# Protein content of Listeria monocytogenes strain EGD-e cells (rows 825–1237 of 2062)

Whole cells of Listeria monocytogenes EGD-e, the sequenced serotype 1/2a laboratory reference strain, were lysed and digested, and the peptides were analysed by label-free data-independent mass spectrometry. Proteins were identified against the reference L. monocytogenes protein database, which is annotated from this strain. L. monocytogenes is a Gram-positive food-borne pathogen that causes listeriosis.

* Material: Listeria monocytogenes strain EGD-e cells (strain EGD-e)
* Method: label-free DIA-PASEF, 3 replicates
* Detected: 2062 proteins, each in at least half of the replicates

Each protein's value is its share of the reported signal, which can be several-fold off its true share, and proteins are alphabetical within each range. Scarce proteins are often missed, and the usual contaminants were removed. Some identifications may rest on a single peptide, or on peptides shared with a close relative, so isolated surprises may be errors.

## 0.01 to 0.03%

| gene | name |
| --- | --- |
| accD | Acetyl-coenzyme A carboxylase carboxyl transferase subunit beta |
| acpS | Holo-[acyl-carrier-protein] synthase |
| actA | Actin assembly-inducing protein |
| argF | Ornithine carbamoyltransferase |
| azoR1 | FMN-dependent NADH:quinone oxidoreductase 1 |
| cutC | PF03932 family protein CutC |
| dapF | Diaminopimelate epimerase |
| divIB | Cell division protein DivIB |
| dnaA | Chromosomal replication initiator protein DnaA |
| dnaB | Chromosome replication initiation / membrane attachment protein DnaB |
| dnaD | DnaD protein |
| ecfA1 | Energy-coupling factor transporter ATP-binding protein EcfA1 |
| ecfA2 | Energy-coupling factor transporter ATP-binding protein EcfA2 |
| engB | Probable GTP-binding protein EngB |
| eutB | Ethanolamine ammonia-lyase large subunit |
| fumC | Fumarate hydratase class II |
| gpsB | Cell cycle protein GpsB |
| hrcA | Heat-inducible transcription repressor HrcA |
| hslO | 33 kDa chaperonin |
| inlA | Internalin A |
| khpA | RNA-binding protein KhpA |
| lepA | Elongation factor 4 |
| lmaD | LmaD protein |
| lmo0008 | Cardiolipin synthase |
| lmo0009 | Spermidine N(1)-acetyltransferase |
| lmo0010 | mevalonate kinase |
| lmo0020 | Lmo0020 protein |
| lmo0042 | Lmo0042 protein |
| lmo0067 | Lmo0067 protein |
| lmo0078 | Lmo0078 protein |
| lmo0097 | Lmo0097 protein |
| lmo0158 | Lmo0158 protein |
| lmo0162 | Lmo0162 protein |
| lmo0168 | Lmo0168 protein |
| lmo0186 | Lmo0186 protein |
| lmo0208 | UPF0145 protein lmo0208 |
| lmo0212 | Lmo0212 protein |
| lmo0242 | Lmo0242 protein |
| lmo0267 | Lmo0267 protein |
| lmo0276 | Lmo0276 protein |
| lmo0277 | Lmo0277 protein |
| lmo0280 | Anaerobic ribonucleoside-triphosphate reductase-activating protein |
| lmo0282 | Lmo0282 protein |
| lmo0289 | Lmo0289 protein |
| lmo0311 | Lmo0311 protein |
| lmo0377 | Lmo0377 protein |
| lmo0387 | Lmo0387 protein |
| lmo0393 | Lmo0393 protein |
| lmo0395 | Lmo0395 protein |
| lmo0431 | Lmo0431 protein |
| lmo0437 | Lmo0437 protein |
| lmo0441 | Lmo0441 protein |
| lmo0471 | Lmo0471 protein |
| lmo0496 | UPF0291 protein lmo0496 |
| lmo0579 | Lmo0579 protein |
| lmo0584 | Lmo0584 protein |
| lmo0607 | Lmo0607 protein |
| lmo0642 | Lmo0642 protein |
| lmo0673 | Lmo0673 protein |
| lmo0722 | Lmo0722 protein |
| lmo0731 | Lmo0731 protein |
| lmo0738 | Lmo0738 protein |
| lmo0741 | Lmo0741 protein |
| lmo0773 | Lmo0773 protein |
| lmo0782 | Lmo0782 protein |
| lmo0796 | Lmo0796 protein |
| lmo0816 | Lmo0816 protein |
| lmo0825 | 3-hydroxy-3-methylglutaryl coenzyme A reductase |
| lmo0844 | Lmo0844 protein |
| lmo0845 | Lmo0845 protein |
| lmo0870 | Lmo0870 protein |
| lmo0882 | Lmo0882 protein |
| lmo0900 | Lmo0900 protein |
| lmo0912 | Lmo0912 protein |
| lmo0923 | Lmo0923 protein |
| lmo0926 | Lmo0926 protein |
| lmo0933 | Lmo0933 protein |
| lmo0941 | Lmo0941 protein |
| lmo0952 | Lmo0952 protein |
| lmo0969 | Pseudouridine synthase |
| lmo0983 | Glutathione peroxidase |
| lmo1009 | Lmo1009 protein |
| lmo1010 | Lmo1010 protein |
| lmo1013 | Lmo1013 protein |
| lmo1022 | Lmo1022 protein |
| lmo1030 | Lmo1030 protein |
| lmo1032 | Lmo1032 protein |
| lmo1057 | Lmo1057 protein |
| lmo1059 | Lmo1059 protein |
| lmo1066 | inositol-phosphate phosphatase |
| lmo1080 | Lmo1080 protein |
| lmo1095 | Lmo1095 protein |
| lmo1226 | Lmo1226 protein |
| lmo1229 | Cell division protein ZapA |
| lmo1235 | Aspartokinase |
| lmo1249 | Lmo1249 protein |
| lmo1281 | Lmo1281 protein |
| lmo1285 | Lmo1285 protein |
| lmo1308 | Lmo1308 protein |
| lmo1323 | Lmo1323 protein |
| lmo1402 | Lmo1402 protein |
| lmo1421 | Quaternary amine transport ATP-binding protein |
| lmo1440 | Lmo1440 protein |
| lmo1466 | Lmo1466 protein |
| lmo1481 | DNA polymerase III subunit delta |
| lmo1501 | UPF0473 protein lmo1501 |
| lmo1525 | Single-stranded-DNA-specific exonuclease RecJ |
| lmo1543 | Lmo1543 protein |
| lmo1576 | Lmo1576 protein |
| lmo1593 | Lmo1593 protein |
| lmo1595 | Lmo1595 protein |
| lmo1616 | Lmo1616 protein |
| lmo1638 | Lmo1638 protein |
| lmo1644 | Lmo1644 protein |
| lmo1651 | Lmo1651 protein |
| lmo1667 | L-lactate dehydrogenase |
| lmo1684 | Lmo1684 protein |
| lmo1699 | Lmo1699 protein |
| lmo1708 | Aminoglycoside N(3)-acetyltransferase |
| lmo1740 | Lmo1740 protein |
| lmo1750 | Lmo1750 protein |
| lmo1752 | Lmo1752 protein |
| lmo1763 | Lmo1763 protein |
| lmo1776 | UPF0316 protein lmo1776 |
| lmo1802 | UPF0122 protein lmo1802 |
| lmo1850 | Lmo1850 protein |
| lmo1875 | Lmo1875 protein |
| lmo1881 | 5'-3' exonuclease |
| lmo1916 | Lmo1916 protein |
| lmo1918 | Lmo1918 protein |
| lmo1921 | UPF0302 protein lmo1921 |
| lmo1946 | Lmo1946 protein |
| lmo1996 | Lmo1996 protein |
| lmo2046 | 2-dehydropantoate 2-reductase |
| lmo2054 | UPF0298 protein lmo2054 |
| lmo2055 | Lmo2055 protein |
| lmo2077 | Lmo2077 protein |
| lmo2083 | Lmo2083 protein |
| lmo2126 | Lmo2126 protein |
| lmo2164 | Lmo2164 protein |
| lmo2167 | Lmo2167 protein |
| lmo2208 | Lmo2208 protein |
| lmo2232 | Lmo2232 protein |
| lmo2245 | Lmo2245 protein |
| lmo2247 | Lmo2247 protein |
| lmo2253 | Lmo2253 protein |
| lmo2300 | Putative terminase large subunit from Bacteriophage A118 |
| lmo2302 | Lmo2302 protein |
| lmo2316 | site-specific DNA-methyltransferase (adenine-specific) |
| lmo2318 | Lmo2318 protein |
| lmo2322 | Gp44 [Bacteriophage A118] |
| lmo2337 | Lmo2337 protein |
| lmo2342 | Pseudouridine synthase |
| lmo2361 | Lmo2361 protein |
| lmo2384 | Lmo2384 protein |
| lmo2404 | Probable membrane transporter protein |
| lmo2422 | Lmo2422 protein |
| lmo2423 | Lmo2423 protein |
| lmo2465 | Lmo2465 protein |
| lmo2486 | Lmo2486 protein |
| lmo2504 | Lmo2504 protein |
| lmo2514 | DegV domain-containing protein lmo2514 |
| lmo2557 | Lmo2557 protein |
| lmo2577 | Lmo2577 protein |
| lmo2586 | Lmo2586 protein |
| lmo2588 | Lmo2588 protein |
| lmo2641 | Lmo2641 protein |
| lmo2675 | Lmo2675 protein |
| lmo2678 | Lmo2678 protein |
| lmo2692 | Lmo2692 protein |
| lmo2694 | Lmo2694 protein |
| lmo2700 | Lmo2700 protein |
| lmo2709 | Lmo2709 protein |
| lmo2714 | Cell wall protein Lmo2714 |
| lmo2726 | Lmo2726 protein |
| lmo2759 | Macro domain-containing protein lmo2759 |
| lmo2766 | Lmo2766 protein |
| lmo2799 | PTS system mannitol-specific EIICB component |
| lmo2804 | Lmo2804 protein |
| lmo2805 | Lmo2805 protein |
| lmo2832 | Lmo2832 protein |
| lmrB | Lincomycin resistance protein LmrB |
| menG | Demethylmenaquinone methyltransferase |
| metE | 5-methyltetrahydropteroyltriglutamate--homocysteine methyltransferase |
| mgsA | Methylglyoxal synthase |
| mntR | HTH-type transcriptional regulator MntR |
| mogR | Motility gene repressor MogR |
| mprF | Phosphatidylglycerol lysyltransferase |
| mrnC | Mini-ribonuclease 3 |
| murA1 | UDP-N-acetylglucosamine 1-carboxyvinyltransferase 1 |
| murE | UDP-N-acetylmuramoyl-L-alanyl-D-glutamate--2,6-diaminopimelate ligase |
| murF | UDP-N-acetylmuramoyl-tripeptide--D-alanyl-D-alanine ligase |
| nrdR | Transcriptional repressor NrdR |
| panD | Aspartate 1-decarboxylase |
| pbpB | PbpB protein |
| pepC | Aminopeptidase C |
| purC | Phosphoribosylaminoimidazole-succinocarboxamide synthase |
| purK | N5-carboxyaminoimidazole ribonucleotide synthase |
| purQ | Phosphoribosylformylglycinamidine synthase subunit PurQ |
| pyrC | Dihydroorotase |
| pyrR | Bifunctional protein PyrR |
| qoxA | Quinol oxidase subunit 2 |
| resE | histidine kinase |
| rnc | Ribonuclease 3 |
| rnmV | Ribonuclease M5 |
| rph | Ribonuclease PH |
| rpoE | Probable DNA-directed RNA polymerase subunit delta |
| rsbX | Indirect negative regulation of sigma B dependant gene expression (Serine phosphatase) |
| secA2 | Protein translocase subunit SecA 2 |
| sepA | Linear primary-alkylsulfatase |
| serC | Phosphoserine aminotransferase |
| tagD | Glycerol-3-phosphate cytidylyltransferase |
| tal1 | Probable transaldolase 1 |
| tgt | Queuine tRNA-ribosyltransferase |
| trpA | Tryptophan synthase alpha chain |
| truB | tRNA pseudouridine synthase B |
| tyrA | Prephenate dehydrogenase |
| ung2 | Uracil-DNA glycosylase 2 |
| xerD | Tyrosine recombinase XerD |

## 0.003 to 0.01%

| gene name | protein |
| --- | --- |
| argR | Arginine repressor |
| birA | Bifunctional ligase/repressor BirA |
| carA | Carbamoyl phosphate synthase small chain |
| coaD | Phosphopantetheine adenylyltransferase |
| coaX | Type III pantothenate kinase |
| dbpA | ATP-dependent RNA helicase DbpA |
| dltC | D-alanyl carrier protein |
| dnaE | DNA polymerase III subunit alpha |
| dxr | 1-deoxy-D-xylulose 5-phosphate reductoisomerase |
| fapR | Transcription factor FapR |
| fni | Isopentenyl-diphosphate delta-isomerase |
| folA | 7,8-dihydroneopterin aldolase |
| folE | GTP cyclohydrolase 1 |
| gcvPA | Probable glycine dehydrogenase (decarboxylating) subunit 1 |
| gcvT | Aminomethyltransferase |
| gtcA | Cell wall teichoic acid glycosylation protein GtcA |
| ispE | 4-diphosphocytidyl-2-C-methyl-D-erythritol kinase |
| lexA | LexA repressor |
| lipL | Lipoyl-[GcvH]:protein N-lipoyltransferase |
| lmo0004 | Lmo0004 protein |
| lmo0011 | diphosphomevalonate decarboxylase |
| lmo0030 | Lmo0030 protein |
| lmo0031 | Transcriptional regulator LacI family |
| lmo0099 | Lmo0099 protein |
| lmo0103 | Lmo0103 protein |
| lmo0131 | Lmo0131 protein |
| lmo0165 | Lmo0165 protein |
| lmo0195 | Lmo0195 protein |
| lmo0230 | Lmo0230 protein |
| lmo0252 | Lmo0252 protein |
| lmo0273 | Lmo0273 protein |
| lmo0281 | Lmo0281 protein |
| lmo0288 | histidine kinase |
| lmo0290 | Lmo0290 protein |
| lmo0291 | Lmo0291 protein |
| lmo0303 | Putaive secreted, lysin rich protein |
| lmo0305 | Lmo0305 protein |
| lmo0401 | Lmo0401 protein |
| lmo0406 | Lmo0406 protein |
| lmo0425 | Lmo0425 protein |
| lmo0427 | Lmo0427 protein |
| lmo0436 | Lmo0436 protein |
| lmo0453 | Lmo0453 protein |
| lmo0454 | Lmo0454 protein |
| lmo0457 | Lmo0457 protein |
| lmo0487 | Lmo0487 protein |
| lmo0493 | Lmo0493 protein |
| lmo0531 | Lmo0531 protein |
| lmo0535 | Lmo0535 protein |
| lmo0601 | Lmo0601 protein |
| lmo0612 | Lmo0612 protein |
| lmo0656 | Lmo0656 protein |
| lmo0719 | Lmo0719 protein |
| lmo0721 | Putative fibronectin-binding protein |
| lmo0723 | Lmo0723 protein |
| lmo0736 | Lmo0736 protein |
| lmo0763 | Lmo0763 protein |
| lmo0764 | lipoate--protein ligase |
| lmo0772 | Lmo0772 protein |
| lmo0778 | Lmo0778 protein |
| lmo0781 | Lmo0781 protein |
| lmo0787 | Lmo0787 protein |
| lmo0790 | Cys-tRNA(Pro)/Cys-tRNA(Cys) deacylase |
| lmo0799 | Blue-light photoreceptor |
| lmo0802 | Lmo0802 protein |
| lmo0803 | Lmo0803 protein |
| lmo0818 | P-type Ca(2+) transporter |
| lmo0826 | Lmo0826 protein |
| lmo0851 | Lmo0851 protein |
| lmo0902 | Lmo0902 protein |
| lmo0921 | Lmo0921 protein |
| lmo0938 | protein-tyrosine-phosphatase |
| lmo0948 | Lmo0948 protein |
| lmo0967 | GTP diphosphokinase |
| lmo0977 | Lmo0977 protein |
| lmo1005 | Lmo1005 protein |
| lmo1019 | Lmo1019 protein |
| lmo1094 | Lmo1094 protein |
| lmo1193 | Lmo1193 protein |
| lmo1218 | Lmo1218 protein |
| lmo1219 | Lmo1219 protein |
| lmo1253 | Trehalose operon repressor |
| lmo1282 | Lmo1282 protein |
| lmo1324 | Lmo1324 protein |
| lmo1338 | Lmo1338 protein |
| lmo1366 | Lmo1366 protein |
| lmo1369 | Lmo1369 protein |
| lmo1387 | Lmo1387 protein |
| lmo1396 | CDP-diacylglycerol--glycerol-3-phosphate 3-phosphatidyltransferase |
| lmo1408 | Lmo1408 protein |
| lmo1433 | Lmo1433 protein |
| lmo1453 | Lmo1453 protein |
| lmo1502 | Putative pre-16S rRNA nuclease |
| lmo1511 | Lmo1511 protein |
| lmo1513 | cysteine desulfurase |
| lmo1518 | Lmo1518 protein |
| lmo1535 | Probable transcriptional regulatory protein lmo1535 |
| lmo1582 | Lmo1582 protein |
| lmo1608 | UPF0354 protein lmo1608 |
| lmo1639 | Lmo1639 protein |
| lmo1642 | Lmo1642 protein |
| lmo1645 | Nuclease SbcCD subunit C |
| lmo1661 | Lmo1661 protein |
| lmo1662 | Lmo1662 protein |
| lmo1692 | Lmo1692 protein |
| lmo1706 | Lmo1706 protein |
| lmo1707 | UPF0435 protein lmo1707 |
| lmo1714 | Lmo1714 protein |
| lmo1741 | histidine kinase |
| lmo1748 | Lmo1748 protein |
| lmo1813 | L-serine deaminase |
| lmo1817 | Thiamine diphosphokinase |
| lmo1861 | Lmo1861 protein |
| lmo1866 | Putative pyruvate, phosphate dikinase regulatory protein 2 |
| lmo1898 | Lmo1898 protein |
| lmo1910 | Lmo1910 protein |
| lmo1930 | Lmo1930 protein |
| lmo1932 | Lmo1932 protein |
| lmo1940 | asparaginase |
| lmo1964 | Lmo1964 protein |
| lmo2121 | Lmo2121 protein |
| lmo2156 | Lmo2156 protein |
| lmo2172 | Lmo2172 protein |
| lmo2175 | Lmo2175 protein |
| lmo2207 | Lmo2207 protein |
| lmo2216 | Lmo2216 protein |
| lmo2221 | Lmo2221 protein |
| lmo2254 | Lmo2254 protein |
| lmo2258 | Lmo2258 protein |
| lmo2262 | Lmo2262 protein |
| lmo2263 | Lmo2263 protein |
| lmo2266 | Lmo2266 protein |
| lmo2283 | Protein gp20 |
| lmo2307 | Uncharacterized protein |
| lmo2315 | Lmo2315 protein |
| lmo2323 | Gp43 [Bacteriophage A118] |
| lmo2328 | Lmo2328 protein |
| lmo2329 | Lmo2329 protein |
| lmo2331 | Lmo2331 protein |
| lmo2341 | Lmo2341 protein |
| lmo2390 | Ferredoxin--NADP reductase 2 |
| lmo2391 | Lmo2391 protein |
| lmo2401 | Lmo2401 protein |
| lmo2403 | Lmo2403 protein |
| lmo2416 | Lmo2416 protein |
| lmo2431 | Lmo2431 protein |
| lmo2434 | Probable glutamate decarboxylase gamma |
| lmo2451 | Protein-export membrane protein SecG |
| lmo2508 | Lmo2508 protein |
| lmo2517 | Lmo2517 protein |
| lmo2554 | Lmo2554 protein |
| lmo2562 | Lmo2562 protein |
| lmo2575 | Lmo2575 protein |
| lmo2590 | Iron-sulfur cluster carrier protein |
| lmo2593 | Lmo2593 protein |
| lmo2666 | Lmo2666 protein |
| lmo2669 | Lmo2669 protein |
| lmo2689 | Magnesium-transporting ATPase, P-type 1 |
| lmo2723 | Lmo2723 protein |
| lmo2738 | Lmo2738 protein |
| lmo2775 | Lmo2775 protein |
| lmo2830 | Thioredoxin |
| lmo2834 | Lmo2834 protein |
| lmo2837 | Lmo2837 protein |
| lmo2844 | Lmo2844 protein |
| menA | 1,4-dihydroxy-2-naphthoate octaprenyltransferase |
| metN2 | Methionine import ATP-binding protein MetN 2 |
| mnmE | tRNA modification GTPase MnmE |
| plsY | Glycerol-3-phosphate acyltransferase |
| ppaX | Pyrophosphatase PpaX |
| priA | ATP-dependent DNA helicase PriA |
| pyrB | Aspartate carbamoyltransferase catalytic subunit |
| pyrF | Orotidine 5'-phosphate decarboxylase |
| qoxB | Quinol oxidase subunit 1 |
| recD2 | ATP-dependent RecD2 DNA helicase |
| recN | DNA repair protein RecN |
| recR | Recombination protein RecR |
| rlmH | Ribosomal RNA large subunit methyltransferase H |
| rnhB | Ribonuclease HII |
| rqcH | Rqc2 homolog RqcH |
| rsbU | RsbU protein |
| rsgA1 | Small ribosomal subunit biogenesis GTPase RsgA 1 |
| rsmH | Ribosomal RNA small subunit methyltransferase H |
| sbcD | Nuclease SbcCD subunit D |
| secY | Protein translocase subunit SecY |
| sepF | Cell division protein SepF |
| sigL | RNA polymerase sigma-54 factor (Sigma-L) |
| spx | Global transcriptional regulator Spx |
| tagB | TagB protein |
| thrB | Homoserine kinase |
| trmD | tRNA (guanine-N(1)-)-methyltransferase |
| ung1 | Uracil-DNA glycosylase 1 |
| uppS | Isoprenyl transferase |
| whiA | Probable cell division protein WhiA |